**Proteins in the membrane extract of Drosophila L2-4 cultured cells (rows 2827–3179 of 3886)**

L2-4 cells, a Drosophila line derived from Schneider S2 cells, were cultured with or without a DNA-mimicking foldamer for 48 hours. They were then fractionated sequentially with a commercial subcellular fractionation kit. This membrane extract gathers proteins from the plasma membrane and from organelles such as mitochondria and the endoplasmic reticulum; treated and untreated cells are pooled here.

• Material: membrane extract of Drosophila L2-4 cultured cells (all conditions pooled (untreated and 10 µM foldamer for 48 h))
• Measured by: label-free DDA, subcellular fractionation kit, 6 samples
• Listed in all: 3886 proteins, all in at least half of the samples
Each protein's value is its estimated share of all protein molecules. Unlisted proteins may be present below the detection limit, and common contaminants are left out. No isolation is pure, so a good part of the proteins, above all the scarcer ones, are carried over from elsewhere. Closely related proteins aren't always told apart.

| Symbol | Protein | Share (ppm) | Found in |
| --- | --- | --- | --- |
| CG4410 | Coenzyme Q8 | 8.9 | 6/6 |
| Nup98-96 | Nuclear pore complex protein Nup98-Nup96 | 8.9 | 6/6 |
| ais | Probable ATP-dependent RNA helicase DDX52 | 8.9 | 6/6 |
| Rtc1 | Probable RNA 3'-terminal phosphate cyclase-like protein | 8.9 | 6/6 |
| Naxe | NAD(P)H-hydrate epimerase | 8.9 | 4/6 |
| Dmel\CG14641 | Pre-mRNA-splicing factor RBM22 | 8.9 | 6/6 |
| Dmel\CG7133 | DnaJ homolog subfamily B member 9 | 8.9 | 5/6 |
| mop | Myopic | 8.9 | 6/6 |
| Dmel\CG9300 | Nucleolar protein 11 | 8.9 | 6/6 |
| ash2 | Set1/Ash2 histone methyltransferase complex subunit ASH2 | 8.8 | 6/6 |
| Smg5 | LD36341p | 8.8 | 6/6 |
| Wsck | Putative inactive tyrosine-protein kinase Wsck | 8.8 | 6/6 |
| l(3)02640 | Hydroxymethylbilane synthase | 8.8 | 5/6 |
| tho2 | THO complex subunit 2 | 8.8 | 6/6 |
| Prp38 | Pre-mRNA-splicing factor 38 | 8.8 | 6/6 |
| CG14261 | LD28220p | 8.7 | 6/6 |
| Dmel\CG12025 | RH22148p | 8.7 | 3/6 |
| mRRF1 | Ribosome-recycling factor, mitochondrial | 8.7 | 3/6 |
| mtTFB1 | Dimethyladenosine transferase 1, mitochondrial | 8.7 | 6/6 |
| Dmel\CG17249 | LD14179p | 8.7 | 6/6 |
| clt | Cricklet | 8.7 | 6/6 |
| Pdxk | Pyridoxal kinase | 8.7 | 4/6 |
| Mbs | Myosin binding subunit, isoform N | 8.7 | 6/6 |
| Rab21 | Rab21, isoform A | 8.7 | 5/6 |
| Spt6 | Transcription elongation factor SPT6 | 8.7 | 6/6 |
| c12.1 | Protein CWC15 homolog | 8.7 | 6/6 |
| lig3 | DNA ligase | 8.6 | 6/6 |
| Lst8 | Protein LST8 homolog | 8.6 | 6/6 |
| Eaf6 | Chromatin modification-related protein MEAF6 | 8.6 | 5/6 |
| mrj | DnaJ-related co-chaperone MRJ | 8.6 | 6/6 |
| Ranbp21 | LD26789p | 8.6 | 6/6 |
| Cap-G | Chromosome associated protein G, isoform F | 8.6 | 6/6 |
| wus | DnaJ homolog subfamily C member 22 | 8.6 | 6/6 |
| Noc1 | Nucleolar complex protein 1 | 8.6 | 6/6 |
| Edem2 | alpha-1,2-Mannosidase | 8.5 | 6/6 |
| rad50 | DNA repair protein RAD50 | 8.5 | 6/6 |
| mt:ND5 | NADH-ubiquinone oxidoreductase chain 5 | 8.5 | 5/6 |
| mod(mdg4) | Modifier of mdg4 | 8.5 | 6/6 |
| Dmel\CG9586 | Coiled-coil domain-containing protein 43 | 8.5 | 4/6 |
| BcDNA.GH08385 | BcDNA.GH08385 | 8.5 | 6/6 |
| Gem4b/Glos/Gem4c | Gem-associated protein 4b | 8.5 | 6/6 |
| Tmf | FI19713p1 | 8.5 | 6/6 |
| Dmel\CG33217 | RE15216p | 8.5 | 6/6 |
| Srrm234 | Serine-arginine repetitive matrix 2/3/4, isoform A | 8.4 | 6/6 |
| M1BP | LD30467p | 8.4 | 5/6 |
| NdufAF4 | NADH dehydrogenase [ubiquinone] 1 alpha subcomplex assembly factor 4 | 8.4 | 6/6 |
| CG17141 | Mitochondrial ribosome-associated GTPase 1 | 8.4 | 6/6 |
| Cap-D2 | Condensin complex subunit 1 | 8.4 | 6/6 |
| CG5543 | Gastrulation defective protein 1 homolog | 8.4 | 5/6 |
| Ttd14 | TRPL translocation defect protein 14 | 8.4 | 4/6 |
| Dmel\CG17660 | GH17801p | 8.4 | 6/6 |
| 312 | 312, isoform A | 8.3 | 6/6 |
| BcDNA:RE11282 | Uncharacterized protein | 8.3 | 5/6 |
| BcDNA:LD22339 | 5'-deoxynucleotidase HDDC2 | 8.3 | 5/6 |
| NAA20 |  | 8.3 | 6/6 |
| Dmel\CG2063 | LP07727p | 8.2 | 5/6 |
| Ocrl | Phosphoinositide 5-phosphatase | 8.2 | 6/6 |
| E(bx) | Nucleosome-remodeling factor subunit NURF301 | 8.2 | 6/6 |
| AGO1 | Argonaute protein | 8.2 | 6/6 |
| Poc1 | POC1 centriolar protein homolog | 8.2 | 4/6 |
| scramb1 | Phospholipid scramblase | 8.2 | 6/6 |
| gek | Serine/threonine-protein kinase Genghis Khan | 8.2 | 6/6 |
| geminin | Geminin | 8.2 | 6/6 |
| CG15187 | Uncharacterized protein, isoform C | 8.2 | 6/6 |
| Orai | Calcium release-activated calcium channel protein 1 | 8.1 | 5/6 |
| Dmel\CG3511 | peptidylprolyl isomerase | 8.1 | 6/6 |
| Pfrx | 6-phosphofructo-2-kinase, isoform A | 8.1 | 6/6 |
| kin17 | FI03293p | 8.1 | 4/6 |
| betaggt-I | Geranylgeranyl transferase type I subunit beta | 8.1 | 5/6 |
| mxt | Eukaryotic translation initiation factor 4E-binding protein Mextli | 8.1 | 6/6 |
| mre11 | Double-strand break repair protein | 8.1 | 6/6 |
| jtb | Jetboil | 8.1 | 5/6 |
| CG2990-RB | DNA replication ATP-dependent helicase/nuclease | 8.1 | 6/6 |
| GPHR | Golgi pH regulator | 8.1 | 6/6 |
| CG3038-RB | Hexosyltransferase | 8 | 6/6 |
| Motor | Protein movement modulator | 8 | 6/6 |
| Dmel\CG4553 | Neugrin | 8 | 5/6 |
| Nnf1a | Nnf1a | 8 | 5/6 |
| Dmel\CG8675 | CG8675-PA | 8 | 5/6 |
| Galk | GH11113p | 8 | 6/6 |
| Cyp28c1 | Probable cytochrome P450 28c1 | 7.9 | 5/6 |
| ecd | Protein ecdysoneless | 7.9 | 6/6 |
| Dmel\CG1227 | non-specific serine/threonine protein kinase | 7.9 | 6/6 |
| CstF-64 | Cleavage stimulation factor 64 kD subunit | 7.8 | 6/6 |
| LanB1 | Laminin subunit beta-1 | 7.8 | 6/6 |
| Vps25 | Vacuolar protein-sorting-associated protein 25 | 7.8 | 5/6 |
| Dmel\CG7728 | LD38375p | 7.8 | 6/6 |
| Dmel\CG1824 | Mitochondrial potassium channel ATP-binding subunit | 7.8 | 6/6 |
| fand | Pre-mRNA-splicing factor syf1 homolog | 7.8 | 6/6 |
| T3dh | Probable hydroxyacid-oxoacid transhydrogenase, mitochondrial | 7.8 | 5/6 |
| SREBP | LP12374p | 7.8 | 6/6 |
| thoc6 | THO complex subunit 6 | 7.8 | 6/6 |
| Tmem131 | Transmembrane protein 131 homolog | 7.8 | 6/6 |
| MetRS-m | Methionine--tRNA ligase, mitochondrial | 7.8 | 6/6 |
| Myt1 | Membrane-associated tyrosine- and threonine-specific cdc2-inhibitory kinase | 7.8 | 6/6 |
| SMC3 | Structural maintenance of chromosomes protein | 7.7 | 6/6 |
| FRG1 | Protein FRG1 homolog | 7.7 | 5/6 |
| pds5 | Precocious dissociation of sisters 5, isoform A | 7.7 | 6/6 |
| c12.2 | C12.2, isoform A | 7.7 | 6/6 |
| RAF2 | LD37257p | 7.7 | 6/6 |
| CG15027 | Translation machinery-associated protein 16 homolog | 7.7 | 5/6 |
| Sara | Zinc finger FYVE domain-containing protein | 7.7 | 6/6 |
| Sou | GH10162p | 7.7 | 6/6 |
| IKKbeta | Inhibitor of nuclear factor kappa-B kinase subunit beta | 7.7 | 6/6 |
| LP06294.5prime | LP17136p | 7.7 | 3/6 |
| nudE | Nuclear distribution protein nudE homolog | 7.6 | 4/6 |
| Mondo | FI20159p1 | 7.6 | 6/6 |
| MBD-R2 | Protein MBD-R2 | 7.6 | 6/6 |
| CG14683 | Probable methyltransferase-like protein 15 homolog | 7.6 | 6/6 |
| Patronin | Patronin | 7.6 | 6/6 |
| mmy | Mummy, isoform B | 7.6 | 6/6 |
| BCL7-like | BCL7-like | 7.6 | 5/6 |
| PI31 | Proteasome inhibitor PI31 subunit | 7.6 | 5/6 |
| cerv | E3 SUMO-protein ligase NSE2 | 7.6 | 4/6 |
| mal | Molybdenum cofactor sulfurase | 7.5 | 6/6 |
| kis | FI24801p1 | 7.5 | 6/6 |
| Steep1 | STING ER exit protein | 7.5 | 6/6 |
| Spn88Ea | Serine protease inhibitor 88Ea | 7.5 | 6/6 |
| Max | Protein max | 7.5 | 5/6 |
| Treh | Trehalase | 7.5 | 6/6 |
| wdp | Protein windpipe | 7.5 | 6/6 |
| alpha-Man-IIa | Alpha-mannosidase 2 | 7.5 | 6/6 |
| Coq3 | Ubiquinone biosynthesis O-methyltransferase, mitochondrial | 7.5 | 6/6 |
| Sf3a2 | Splicing factor 3A subunit 2 | 7.5 | 5/6 |
| Tmem186 | Transmembrane protein 186 | 7.5 | 6/6 |
| mof | Histone acetyltransferase MOF | 7.4 | 6/6 |
| beta4GalNAcTB | Beta1,4-N-acetylgalactosaminyltransferase B | 7.4 | 6/6 |
| Coq5 | 2-methoxy-6-polyprenyl-1,4-benzoquinol methylase, mitochondrial | 7.4 | 6/6 |
| Rtf1 | RNA polymerase-associated protein Rtf1 | 7.4 | 6/6 |
| csw | Tyrosine-protein phosphatase corkscrew | 7.4 | 6/6 |
| KrT95D | Krueppel target at 95D, isoform A | 7.4 | 6/6 |
| Cip4 | Cdc42-interacting protein 4, isoform J | 7.4 | 4/6 |
| Nelf-E | Negative elongation factor E | 7.4 | 6/6 |
| Ufsp1 | Probable Ufm1-specific protease 1 | 7.4 | 6/6 |
| Surf1 | SURF1-like protein | 7.4 | 5/6 |
| dock | SH2/SH3 adapter protein dreadlocks | 7.4 | 6/6 |
| IntS3 | Integrator complex subunit 3 | 7.3 | 6/6 |
| Ctl2 | Choline transporter-like 2 | 7.3 | 6/6 |
| Prim1 | DNA primase small subunit | 7.3 | 6/6 |
| TfIIA-S | Transcription initiation factor IIA subunit 2 | 7.3 | 3/6 |
| CYC4 | RING-type E3 ubiquitin transferase | 7.3 | 6/6 |
| MED14 | Mediator of RNA polymerase II transcription subunit 14 | 7.3 | 6/6 |
| Sec6 | Exocyst complex component 3 | 7.3 | 6/6 |
| pes | Protein peste | 7.3 | 6/6 |
| Gabat | (S)-3-amino-2-methylpropionate transaminase | 7.3 | 6/6 |
| Hyccin | GH21176p | 7.3 | 6/6 |
| Pkn | Protein kinase C | 7.3 | 6/6 |
| sti | non-specific serine/threonine protein kinase | 7.3 | 6/6 |
| CG13690 | Ribonuclease H2 subunit A | 7.3 | 5/6 |
| Pngl | Peptide-N(4)-(N-acetyl-beta-glucosaminyl)asparagine amidase | 7.2 | 6/6 |
| CG3430 | Mini-chromosome maintenance complex-binding protein | 7.2 | 6/6 |
| Ublcp1 | Ubiquitin-like domain-containing CTD phosphatase 1 | 7.2 | 6/6 |
| Lk6 | Lk6 kinase, isoform B | 7.2 | 6/6 |
| MED20 | Mediator of RNA polymerase II transcription subunit 20 | 7.2 | 5/6 |
| Cnot4 | CCR4-NOT transcription complex subunit 4, isoform L | 7.2 | 5/6 |
| betaG | IP10750p | 7.1 | 6/6 |
| Miro | Mitochondrial Rho GTPase | 7.1 | 6/6 |
| Snx21 | Sorting nexin 21, isoform B | 7.1 | 6/6 |
| Abl | Tyrosine-protein kinase Abl | 7.1 | 6/6 |
| CG12966 | Uncharacterized protein, isoform B | 7.1 | 6/6 |
| CG-6428 | Asparaginase | 7.1 | 6/6 |
| Dmel\CG3335 | RRM domain-containing protein | 7.1 | 6/6 |
| Ppcs | Phosphopantothenoylcysteine synthetase, isoform A | 7 | 6/6 |
| Dmel\CG8067 | Arginine-hydroxylase NDUFAF5, mitochondrial | 7 | 6/6 |
| ssp2 | LD42058p | 7 | 6/6 |
| CG1622-RA | Pre-mRNA-splicing factor 38 | 7 | 6/6 |
| su(Hw) | Zinc finger protein su(Hw) | 7 | 6/6 |
| TfIIEalpha | Transcription initiation factor IIE subunit alpha | 6.9 | 6/6 |
| Abcd1 | ATP-binding cassette sub-family D member 1 | 6.9 | 6/6 |
| dgt5 | Augmin complex subunit dgt5 | 6.9 | 6/6 |
| Esyt2 | Extended synaptotagmin-like protein 2, isoform A | 6.9 | 6/6 |
| Tsp86D | Tetraspanin | 6.9 | 6/6 |
| spag | RNA polymerase II-associated protein 3 | 6.9 | 6/6 |
| Art7 | Protein arginine N-methyltransferase 7 | 6.8 | 6/6 |
| vap | GH13542p | 6.8 | 6/6 |
| NiPp1 | Nuclear inhibitor of protein phosphatase 1 | 6.8 | 6/6 |
| dos | Protein daughter of sevenless | 6.8 | 6/6 |
| galla-2 | MIP18 family protein galla-2 | 6.8 | 5/6 |
| mei-38 | FI07204p | 6.8 | 5/6 |
| Sec15 | Exocyst complex component 6 | 6.8 | 6/6 |
| Dmel\CG8547 | Uncharacterized protein, isoform C | 6.8 | 6/6 |
| MBD-like | Methyl-CpG binding domain protein-like, isoform B | 6.8 | 5/6 |
| Alg3 | Dolichyl-P-Man:Man5GlcNAc2-PP-dolichol alpha-1,3-mannosyltransferase Alg3 | 6.7 | 6/6 |
| Pgant6 | N-acetylgalactosaminyltransferase 6 | 6.7 | 6/6 |
| CycA | G2/mitotic-specific cyclin-A | 6.7 | 6/6 |
| fs(1)K10 | DNA-binding protein K10 | 6.7 | 6/6 |
| 4E-T | Eukaryotic translation initiation factor 4E transporter | 6.7 | 6/6 |
| beta4GalT7 | Beta-1,4-galactosyltransferase 7 | 6.7 | 6/6 |
| velo | LD44235p | 6.7 | 4/6 |
| pum | Maternal protein pumilio | 6.7 | 6/6 |
| PNUTS | Phosphatase 1 nuclear targeting subunit, isoform D | 6.7 | 6/6 |
| Dmel\CG15445 | LD38858p | 6.6 | 6/6 |
| Elmod | LD01482p | 6.6 | 6/6 |
| Tsc1 | LD23779p | 6.6 | 6/6 |
| cm | Carmine, isoform A | 6.6 | 5/6 |
| slmb | LD08669p | 6.6 | 6/6 |
| mRNA-cap | mRNA-capping enzyme | 6.6 | 6/6 |
| Sfxn1-3 | Sideroflexin-1-3 | 6.5 | 5/6 |
| wls | Protein wntless | 6.5 | 5/6 |
| sowah | LD31582p | 6.5 | 6/6 |
| Cdk7 | Cell division protein kinase 7 | 6.5 | 5/6 |
| CG40289 | Uncharacterized protein, isoform D | 6.5 | 6/6 |
| Top3beta | DNA topoisomerase 3-beta | 6.5 | 6/6 |
| yuri | Yuri gagarin, isoform B | 6.5 | 6/6 |
| Dmel\CG8001 | GH28796p | 6.5 | 6/6 |
| Rab30 | Ras-related protein Rab-30 | 6.5 | 5/6 |
| Dmel\CG10898 | LD28119p | 6.4 | 6/6 |
| Cpsf100 | Probable cleavage and polyadenylation specificity factor subunit 2 | 6.4 | 6/6 |
| MFS16 | Major facilitator superfamily transporter 16, isoform A | 6.4 | 5/6 |
| Dmel\CG11474 | Sugar phosphate phosphatase | 6.4 | 6/6 |
| didum | Dilute class unconventional myosin, isoform C | 6.4 | 6/6 |
| p38a | Mitogen-activated protein kinase p38a | 6.4 | 4/6 |
| Polr1F | RNA polymerase I subunit F | 6.4 | 6/6 |
| Tmem63 | Mechanosensitive cation channel Tmem63 | 6.4 | 4/6 |
| Hlc | RNA helicase | 6.4 | 6/6 |
| Dmel\CG2921 | Sugar phosphate phosphatase | 6.3 | 6/6 |
| CG30493;CG30496;l(2)08492 | RE73310p | 6.3 | 6/6 |
| Nup37 | Nucleoporin Nup37 | 6.3 | 6/6 |
| tex | FI07663p | 6.3 | 5/6 |
| Dmel\CG10165 | Ascorbate ferrireductase (transmembrane) | 6.3 | 5/6 |
| RN-tre | Related to the N terminus of tre oncogene, isoform B | 6.3 | 6/6 |
| Cog8 | Conserved oligomeric Golgi complex subunit 8 | 6.3 | 6/6 |
| PIG-X | Phosphatidylinositol-glycan biosynthesis class X protein | 6.3 | 6/6 |
| pnt | ETS-like protein pointed | 6.3 | 6/6 |
| Ctr9 | Ctr9, isoform A | 6.3 | 6/6 |
| RtGEF | Rho-type guanine nucleotide exchange factor, isoform A | 6.3 | 6/6 |
| rogdi | Protein rogdi | 6.3 | 5/6 |
| BP1006 | Adenosine 5'-monophosphoramidase HINT3 | 6.2 | 6/6 |
| CG5316 | Aprataxin-like protein | 6.2 | 6/6 |
| Mettl2 | tRNA N(3)-methylcytidine methyltransferase Mettl2 | 6.2 | 5/6 |
| anon-WO0118547.367 | 3-oxoacyl-[acyl-carrier-protein] synthase | 6.2 | 6/6 |
| thoc7 | THO complex protein 7 | 6.2 | 6/6 |
| Tre1 | Protein trapped in endoderm-1 | 6.1 | 6/6 |
| Dmel\CG4332 | Lipid scramblase CLPTM1L | 6.1 | 6/6 |
| kibra | Protein kibra | 6.1 | 6/6 |
| Nsun5 | 28S rRNA (cytosine-C(5))-methyltransferase | 6.1 | 6/6 |
| CG10551 | FI21747p1 | 6.1 | 4/6 |
| Cftr | CF transmembrane conductance regulator, isoform A | 6.1 | 6/6 |
| Mctp | Multiple C2 and transmembrane domain-containing protein | 6.1 | 5/6 |
| CG4564 | Uncharacterized protein, isoform D | 6.1 | 5/6 |
| dare | NADPH:adrenodoxin oxidoreductase, mitochondrial | 6.1 | 6/6 |
| crp | Activator protein 4 | 6.1 | 5/6 |
| mtd | Mustard, isoform V | 6.1 | 6/6 |
| Klp3A | EG:BACR25B3.9 protein | 6.1 | 6/6 |
| row | Relative of woc, isoform C | 6.1 | 6/6 |
| Ranbp16 | Ran-binding protein 16 | 6 | 6/6 |
| Dmel\CG8460 | Chitinase domain-containing protein 1 | 6 | 4/6 |
| RhoGAP16F | FI19895p1 | 6 | 5/6 |
| Adf1 | Transcription factor Adf-1 | 6 | 4/6 |
| CstF-50 | Cleavage stimulation factor 50 kDa subunit | 6 | 6/6 |
| rswl | Mitochondrial ribonuclease P protein 1 homolog | 6 | 6/6 |
| Tim22 | Mitochondrial import inner membrane translocase subunit Tim22 | 6 | 5/6 |
| Edem1 | alpha-1,2-Mannosidase | 6 | 6/6 |
| Nup153 | Nuclear pore complex protein Nup153 | 6 | 6/6 |
| Taf6 | Transcription initiation factor TFIID subunit 6 | 5.9 | 6/6 |
| Dmel\CG1951 | LD39455p | 5.9 | 6/6 |
| CG4951 | Uncharacterized protein CG4951 | 5.9 | 6/6 |
| A4UZI0 | Kinesin heavy chain 73, isoform C | 5.9 | 6/6 |
| AOX1 | Aldehyde oxidase 1 | 5.9 | 6/6 |
| Gprk1 | G protein-coupled receptor kinase 1 | 5.9 | 3/6 |
| osa | Trithorax group protein osa | 5.9 | 6/6 |
| Tret1 | Trehalose transporter 1 | 5.9 | 6/6 |
| CG4853-RA | Uncharacterized protein, isoform C | 5.9 | 6/6 |
| Cdk9 | Cyclin-dependent kinase 9 | 5.9 | 5/6 |
| mTerf5 | Transcription termination factor 5, mitochondrial | 5.8 | 6/6 |
| Adck1 | AarF domain-containing kinase 1 | 5.8 | 6/6 |
| galectin | Galectin | 5.8 | 4/6 |
| Dmel\CG32163 | N-acetyltransferase domain-containing protein 1 | 5.8 | 6/6 |
| CG7840 | Polyprenal reductase | 5.8 | 5/6 |
| CG1677-RA | Uncharacterized protein, isoform D | 5.8 | 6/6 |
| rod | Rough deal | 5.8 | 6/6 |
| Dmel\CG9667 | Uncharacterized protein, isoform B | 5.8 | 5/6 |
| frc | UDP-sugar transporter UST74c | 5.8 | 6/6 |
| GAPcenA | GTPase activating protein and centrosome-associated, isoform A | 5.8 | 6/6 |
| Dmel\CG1637 | Purple acid phosphatase | 5.8 | 6/6 |
| Cdc23 | Cell division cycle 23, isoform A | 5.8 | 6/6 |
| uri | Unconventional prefoldin RPB5 interactor-like protein | 5.7 | 5/6 |
| CG1789 | Probable U3 small nucleolar RNA-associated protein 11 | 5.7 | 6/6 |
| EG:65F1.1 | Uncharacterized protein, isoform E | 5.7 | 6/6 |
| MED19 | Mediator of RNA polymerase II transcription subunit 19 | 5.7 | 6/6 |
| 0670/06 | LD24362p | 5.7 | 6/6 |
| CG7065 | Uncharacterized protein CG7065 | 5.7 | 6/6 |
| Top3alpha | DNA topoisomerase 3-alpha | 5.7 | 6/6 |
| Ten-m | Teneurin-m | 5.7 | 6/6 |
| DCTN4-p62 | Dynactin 4, p62 subunit | 5.7 | 6/6 |
| CG7741 | CWF19-like protein 1 homolog | 5.7 | 5/6 |
| Dmel\CG6454 | Uncharacterized protein, isoform D | 5.6 | 6/6 |
| mEFTu2 | Elongation factor Tu, mitochondrial | 5.6 | 6/6 |
| Taf9 | Transcription initiation factor TFIID subunit 9 | 5.6 | 6/6 |
| CG13923-RA | Uncharacterized protein, isoform C | 5.6 | 5/6 |
| mip120 | Protein lin-54 homolog | 5.6 | 6/6 |
| Dmel\CG1965 | LD29489p | 5.6 | 6/6 |
| mael | Protein maelstrom | 5.6 | 5/6 |
| IntS12 | Integrator complex subunit 12 | 5.6 | 5/6 |
| Dmel\CG9784 | SD21513p | 5.6 | 6/6 |
| Dmel\CG3045 | GH14326p | 5.6 | 5/6 |
| Naa30A | N-alpha-acetyltransferase 30A | 5.6 | 4/6 |
| BcDNA:GH03108 | DnaJ homolog subfamily C member 21 | 5.6 | 6/6 |
| CG10341 | H/ACA ribonucleoprotein complex non-core subunit NAF1 | 5.5 | 6/6 |
| SMC1 | Structural maintenance of chromosomes protein | 5.5 | 6/6 |
| Nipped-B | Nipped-B protein | 5.5 | 6/6 |
| Dmel\CG7737 | LD46713p | 5.5 | 6/6 |
| esc | Polycomb protein esc | 5.5 | 6/6 |
| Rbcn-3A | Rabconnectin-3A | 5.5 | 6/6 |
| Smu1 | WD40 repeat-containing protein SMU1 | 5.5 | 6/6 |
| BubR1 | Bub1-related kinase | 5.5 | 6/6 |
| NdufAF1 | Complex I intermediate-associated protein 30, mitochondrial | 5.5 | 6/6 |
| sws | Neuropathy target esterase sws | 5.5 | 6/6 |
| Pdk | [Pyruvate dehydrogenase (acetyl-transferring)] kinase, mitochondrial | 5.5 | 6/6 |
| Dmel\CG3520 | FI21439p1 | 5.5 | 6/6 |
| DIP2 | Disco-interacting protein 2 | 5.5 | 6/6 |
| mTerf3 | Transcription termination factor 3, mitochondrial | 5.4 | 6/6 |
| temp | LD45906p | 5.4 | 5/6 |
| Dmel\CG31223 | HIT-type domain-containing protein | 5.4 | 5/6 |
| Wdr92 | IP21091p | 5.4 | 5/6 |
| CT18477 | GH08155p | 5.4 | 6/6 |
| Ube3a | HECT-type E3 ubiquitin transferase | 5.4 | 4/6 |
| Dmel\CG11110 | Mitochondrial inner membrane protease subunit 2 | 5.4 | 5/6 |
| Piezo | Piezo-type mechanosensitive ion channel component | 5.4 | 6/6 |
| Nup160 | Nuclear pore complex protein Nup160 homolog | 5.3 | 6/6 |
| Brms1 | BRMS1 transcriptional repressor | 5.3 | 4/6 |
| babos | Babos, isoform A | 5.3 | 6/6 |
| Nemp | Nuclear envelope integral membrane protein | 5.3 | 6/6 |
| Drice | Caspase drICE | 5.3 | 6/6 |
| spn-E | Probable ATP-dependent RNA helicase spindle-E | 5.3 | 6/6 |
| Dmel\CG3198 | RH42690p | 5.3 | 6/6 |
| Elp2 | Elongator complex protein 2 | 5.2 | 6/6 |
| Dtd | D-aminoacyl-tRNA deacylase | 5.2 | 3/6 |
| SCCRO | DCN1-like protein 1 | 5.2 | 6/6 |
| Ugt316A1 | LD38128p | 5.2 | 6/6 |
| Dmel\CG7565 | FI19480p1 | 5.2 | 6/6 |
| MED1 | Mediator of RNA polymerase II transcription subunit 1 | 5.2 | 6/6 |
| Dmel\CG4610 | Protein MTO1 homolog, mitochondrial | 5.2 | 6/6 |
| Dmel\CG11396 | RE19263p | 5.2 | 6/6 |
| Upf3 | FI21285p1 | 5.2 | 6/6 |
| Spx | Splicing factor 3B subunit 4 | 5.2 | 3/6 |
| Dmel\CG10333 | RNA helicase | 5.2 | 6/6 |
| frj | Membrane-bound acylglycerophosphatidylinositol O-acyltransferase frj | 5.2 | 6/6 |
| Polr3H | DNA-directed RNA polymerase III subunit RPC8 | 5.2 | 5/6 |
| Rpt3R | 26S proteasome regulatory subunit 6B | 5.2 | 6/6 |
| BoYb | Putative ATP-dependent RNA helicase BoYb | 5.2 | 6/6 |
| CG3251 | OTU domain-containing protein CG3251 | 5.2 | 6/6 |
| dsh | Segment polarity protein dishevelled | 5.1 | 6/6 |
| Cmtr1 | Cap-specific mRNA (nucleoside-2'-O-)-methyltransferase 1 | 5.1 | 6/6 |
| Dmel\CG13907 | GH22266p | 5.1 | 6/6 |
| Hsp70Aa/Hsp70Ab/Hsp70Bbb/… | Major heat shock 70 kDa protein Aa | 5.1 | 6/6 |
| Usp16-45 | Ubiquitin carboxyl-terminal hydrolase 16/45 | 5.1 | 6/6 |
| Brf | B-related factor 1 | 5.1 | 6/6 |
| Xpac | DNA repair protein complementing XP-A cells homolog | 5.1 | 3/6 |
| AMPKalpha | AMP-activated protein kinase alpha subunit, isoform A | 5 | 6/6 |
| mle | Dosage compensation regulator mle | 5 | 6/6 |
| CG33331 | Phosphatidate cytidylyltransferase, mitochondrial | 5 | 6/6 |
| stwl | Stonewall, isoform B | 5 | 6/6 |